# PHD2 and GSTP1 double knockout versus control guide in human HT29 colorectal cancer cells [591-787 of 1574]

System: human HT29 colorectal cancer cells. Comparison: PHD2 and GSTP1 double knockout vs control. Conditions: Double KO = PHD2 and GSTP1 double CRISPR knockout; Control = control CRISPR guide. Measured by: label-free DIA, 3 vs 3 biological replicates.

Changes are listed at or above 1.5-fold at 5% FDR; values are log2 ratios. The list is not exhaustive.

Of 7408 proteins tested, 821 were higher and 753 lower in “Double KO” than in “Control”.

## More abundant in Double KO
gene	protein name	log2 ratio
LMNA	Prelamin-A/C	+1.0
HDDC3	Guanosine-3',5'-bis(diphosphate) 3'-pyrophosphohydrolase MESH1	+1.0
S100A16	Protein S100-A16	+1.0
SIDT2	SID1 transmembrane family member 2	+1.0
CEMIP	Cell migration-inducing and hyaluronan-binding protein	+1.0
SLC12A6	Solute carrier family 12 member 6	+1.0
PLPP3	Phospholipid phosphatase 3	+1.0
KCNN4	Intermediate conductance calcium-activated potassium channel protein 4	+1.0
TMEM38A	Trimeric intracellular cation channel type A	+1.0
TMBIM1	Protein lifeguard 3	+1.0
ALDOA	Fructose-bisphosphate aldolase A	+1.0
TMEM63B	Mechanosensitive cation channel TMEM63B	+1.0
COL18A1	Collagen alpha-1(XVIII) chain	+1.0
ACP2	Lysosomal acid phosphatase	+1.0
TMEM263	Transmembrane protein 263	+1.0
LHPP	Phospholysine phosphohistidine inorganic pyrophosphate phosphatase	+1.0
PSPH	Phosphoserine phosphatase	+1.0
OSMR	Oncostatin-M-specific receptor subunit beta	+1.0
ITGB1	Integrin beta-1	+1.0
FHL2	Four and a half LIM domains protein 2	+1.0
ITGB4	Integrin beta-4	+1.0
MIDN	Midnolin	+1.0
CYB5R3	NADH-cytochrome b5 reductase 3	+1.0
CA13	Carbonic anhydrase 13	+1.0
HPCAL1	Hippocalcin-like protein 1	+1.0
CYP2S1	Cytochrome P450 2S1	+1.0
SULT2B1	Sulfotransferase 2B1	+1.0
COQ8A	Atypical kinase COQ8A, mitochondrial	+1.0
TRIM2	Tripartite motif-containing protein 2	+1.0
VGLL4	Transcription cofactor vestigial-like protein 4	+1.0
ACO2	Aconitate hydratase, mitochondrial	+1.0
UQCRB	Cytochrome b-c1 complex subunit 7	+1.0
SH3KBP1	SH3 domain-containing kinase-binding protein 1	+1.0
ATP2B4	Plasma membrane calcium-transporting ATPase 4	+1.0
GUK1	Guanylate kinase	+1.0
TMBIM6	Bax inhibitor 1	+1.0
SGSH	N-sulphoglucosamine sulphohydrolase	+1.0
GALNT5	Polypeptide N-acetylgalactosaminyltransferase 5	+1.0
PPP1R14C	Protein phosphatase 1 regulatory subunit 14C	+1.0
ACP6	Lysophosphatidic acid phosphatase type 6	+1.0
UST	Uronyl 2-sulfotransferase	+1.0
TIMP1	Metalloproteinase inhibitor 1	+0.9
TMEM106B	Transmembrane protein 106B	+0.9
SLC25A4	ADP/ATP translocase 1	+0.9
GFPT1	Glutamine--fructose-6-phosphate aminotransferase [isomerizing] 1	+0.9
PTGR2	Prostaglandin reductase 2	+0.9
CYFIP2	Cytoplasmic FMR1-interacting protein 2	+0.9
GNPTG	N-acetylglucosamine-1-phosphotransferase subunit gamma	+0.9
SMPDL3B	Acid sphingomyelinase-like phosphodiesterase 3b	+0.9
RAP2B	Ras-related protein Rap-2b	+0.9
LMBR1	Limb region 1 protein homolog	+0.9
TIMM9	Mitochondrial import inner membrane translocase subunit Tim9	+0.9
ITGA6	Integrin alpha-6	+0.9
PC	Pyruvate carboxylase, mitochondrial	+0.9
WIPF3	WAS/WASL-interacting protein family member 3	+0.9
HADHB	Trifunctional enzyme subunit beta, mitochondrial	+0.9
LPP	Lipoma-preferred partner	+0.9
NTSR1	Neurotensin receptor type 1	+0.9
PPIC	Peptidyl-prolyl cis-trans isomerase C	+0.9
HMOX1	Heme oxygenase 1	+0.9
EPB41L1	Band 4.1-like protein 1	+0.9
CRIP2	Cysteine-rich protein 2	+0.9
LGALS1	Galectin-1	+0.9
AGRN	Agrin	+0.9
ZFTRAF1	Zinc finger TRAF-type-containing protein 1	+0.9
BCKDHA	2-oxoisovalerate dehydrogenase subunit alpha, mitochondrial	+0.9
MYO1D	Unconventional myosin-Id	+0.9
PLCD3	1-phosphatidylinositol 4,5-bisphosphate phosphodiesterase delta-3	+0.9
GSTT2B	Glutathione S-transferase theta-2B	+0.9
CCS	Copper chaperone for superoxide dismutase	+0.9
PGK1	Phosphoglycerate kinase 1	+0.9
DCUN1D3	DCN1-like protein 3	+0.9
ITPRIPL2	Inositol 1,4,5-trisphosphate receptor-interacting protein-like 2	+0.9
COQ6	Ubiquinone biosynthesis monooxygenase COQ6, mitochondrial	+0.9
HIBADH	3-hydroxyisobutyrate dehydrogenase, mitochondrial	+0.9
TXNRD1	Thioredoxin reductase 1, cytoplasmic	+0.9
WARS2	Tryptophan--tRNA ligase, mitochondrial	+0.9
COQ5	2-methoxy-6-polyprenyl-1,4-benzoquinol methylase, mitochondrial	+0.9
CDS2	Phosphatidate cytidylyltransferase 2	+0.9
ACSM3	Acyl-coenzyme A synthetase ACSM3, mitochondrial	+0.9
ATP5IF1	ATPase inhibitor, mitochondrial	+0.9
EPS8L2	Epidermal growth factor receptor kinase substrate 8-like protein 2	+0.9
TMEM68	DGAT1/2-independent enzyme synthesizing storage lipids	+0.9
PHPT1	14 kDa phosphohistidine phosphatase	+0.9
ERGIC1	Endoplasmic reticulum-Golgi intermediate compartment protein 1	+0.9
WDR45	WD repeat domain phosphoinositide-interacting protein 4	+0.9
SHROOM2	Protein Shroom2	+0.9
IFT27	Intraflagellar transport protein 27 homolog	+0.9
FCHO2	F-BAR domain only protein 2	+0.9
COMT	Catechol O-methyltransferase	+0.9
STBD1	Starch-binding domain-containing protein 1	+0.9
SYTL1	Synaptotagmin-like protein 1	+0.9
VAT1	Synaptic vesicle membrane protein VAT-1 homolog	+0.9
LYPLAL1	Lysophospholipase-like protein 1	+0.9
PLEC	Plectin	+0.9
RABAC1	Prenylated Rab acceptor protein 1	+0.9
DGUOK	Deoxyguanosine kinase, mitochondrial	+0.9
MFSD10	Major facilitator superfamily domain-containing protein 10	+0.9

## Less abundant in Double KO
gene	name	log2 ratio
IDI1	Isopentenyl-diphosphate Delta-isomerase 1	-0.9
POLD2	DNA polymerase delta subunit 2	-0.9
NAF1	H/ACA ribonucleoprotein complex non-core subunit NAF1	-0.9
MSH6	DNA mismatch repair protein Msh6	-0.9
SENP6	Sentrin-specific protease 6	-0.9
KIF4A	Chromosome-associated kinesin KIF4A	-0.9
SSX2IP	Afadin- and alpha-actinin-binding protein	-0.9
WDR76	WD repeat-containing protein 76	-0.9
TOPORS	E3 ubiquitin-protein ligase Topors	-0.9
ABCF2	ATP-binding cassette sub-family F member 2	-0.9
PRMT7	Protein arginine N-methyltransferase 7	-0.9
WEE1	Wee1-like protein kinase	-0.9
ECD	Protein ecdysoneless homolog	-0.9
ARHGAP18	Rho GTPase-activating protein 18	-0.9
HMMR	Hyaluronan mediated motility receptor	-0.9
CDKAL1	Threonylcarbamoyladenosine tRNA methylthiotransferase	-0.9
CYP4F22	Ultra-long-chain fatty acid omega-hydroxylase	-0.9
FBXO9	F-box only protein 9	-0.9
TRDMT1	tRNA (cytosine(38)-C(5))-methyltransferase	-0.9
THAP4	Peroxynitrite isomerase THAP4	-0.9
HIRA	Protein HIRA	-0.9
VRK2	Serine/threonine-protein kinase VRK2	-0.9
NTHL1	Endonuclease III-like protein 1	-0.9
TELO2	Telomere length regulation protein TEL2 homolog	-0.9
GPN3	GPN-loop GTPase 3	-0.9
TCF25	Ribosome quality control complex subunit TCF25	-0.9
TIMELESS	Protein timeless homolog	-0.9
URGCP	Up-regulator of cell proliferation	-0.9
SMC4	Structural maintenance of chromosomes protein 4	-0.9
UBOX5	RING finger protein 37	-0.9
CDCA7	Cell division cycle-associated protein 7	-0.9
ZNF845	Zinc finger protein 845	-0.9
DNAJC7	DnaJ homolog subfamily C member 7	-0.9
ARRB2	Beta-arrestin-2	-0.9
L3MBTL3	Lethal(3)malignant brain tumor-like protein 3	-0.9
LUC7L	Putative RNA-binding protein Luc7-like 1	-0.9
CDCA3	Cell division cycle-associated protein 3	-0.9
CDK5RAP1	Mitochondrial tRNA methylthiotransferase CDK5RAP1	-0.9
KNTC1	Kinetochore-associated protein 1	-0.9
WRAP53	Telomerase Cajal body protein 1	-0.9
SLC25A29	Mitochondrial basic amino acids transporter	-0.9
DNAL1	Dynein axonemal light chain 1	-0.9
ZNF318	Zinc finger protein 318	-0.9
KLHL26	Kelch-like protein 26	-0.9
EIF2AK1	Eukaryotic translation initiation factor 2-alpha kinase 1	-0.9
PIAS1	E3 SUMO-protein ligase PIAS1	-0.9
NUDT16L1	Tudor-interacting repair regulator protein	-0.9
GRSF1	G-rich sequence factor 1	-0.9
NAA40	N-alpha-acetyltransferase 40	-0.9
RNF169	E3 ubiquitin-protein ligase RNF169	-0.9
YJU2	Splicing factor YJU2	-0.9
TRIM37	E3 ubiquitin-protein ligase TRIM37	-0.9
CUEDC2	CUE domain-containing protein 2	-0.9
ADCY3	Adenylate cyclase type 3	-0.9
ESS2	Splicing factor ESS-2 homolog	-0.9
JADE1	Protein Jade-1	-0.9
AEBP2	Zinc finger protein AEBP2	-0.9
RAD51C	DNA repair protein RAD51 homolog 3	-0.9
AKIRIN2	Akirin-2	-0.9
QSER1	Glutamine and serine-rich protein 1	-0.9
HJURP	Holliday junction recognition protein	-0.9
RHOBTB3	Rho-related BTB domain-containing protein 3	-0.9
FAM32A	Protein FAM32A	-0.9
NCAPD3	Condensin-2 complex subunit D3	-0.9
UBN2	Ubinuclein-2	-0.9
C15orf40	UPF0235 protein C15orf40	-0.9
MEX3D	RNA-binding protein MEX3D	-0.9
NSUN6	tRNA (cytosine(72)-C(5))-methyltransferase NSUN6	-0.9
NDOR1	NADPH-dependent diflavin oxidoreductase 1	-0.9
DGCR6	Protein DGCR6	-0.9
ACSL4	Long-chain-fatty-acid--CoA ligase 4	-0.9
H1-2	Histone H1.2	-0.9
GPRIN1	G protein-regulated inducer of neurite outgrowth 1	-0.9
CHORDC1	Cysteine and histidine-rich domain-containing protein 1	-0.9
CEP76	Centrosomal protein of 76 kDa	-0.9
BLTP3B	Bridge-like lipid transfer protein family member 3B	-0.9
FASN	Fatty acid synthase	-0.9
IPPK	Inositol-pentakisphosphate 2-kinase	-0.8
FASTKD3	FAST kinase domain-containing protein 3, mitochondrial	-0.8
TOPBP1	DNA topoisomerase 2-binding protein 1	-0.8
CKS1B	Cyclin-dependent kinases regulatory subunit 1	-0.8
CENPQ	Centromere protein Q	-0.8
CDK6	Cyclin-dependent kinase 6	-0.8
DONSON	Protein downstream neighbor of Son	-0.8
ZNF616	Zinc finger protein 616	-0.8
TUT1	Speckle targeted PIP5K1A-regulated poly(A) polymerase	-0.8
SLF2	SMC5-SMC6 complex localization factor protein 2	-0.8
NLRP2	NACHT, LRR and PYD domains-containing protein 2	-0.8
MTERF3	Transcription termination factor 3, mitochondrial	-0.8
ERF	ETS domain-containing transcription factor ERF	-0.8
DNAJC2	DnaJ homolog subfamily C member 2	-0.8
TMPO	Lamina-associated polypeptide 2, isoform alpha	-0.8
SETX	Probable helicase senataxin	-0.8
ZNF195	Zinc finger protein 195	-0.8
PSME3IP1	PSME3-interacting protein	-0.8
EDRF1	Erythroid differentiation-related factor 1	-0.8
MAP3K20	Mitogen-activated protein kinase kinase kinase 20	-0.8
ARHGAP19	Rho GTPase-activating protein 19	-0.8
GGA2	ADP-ribosylation factor-binding protein GGA2	-0.8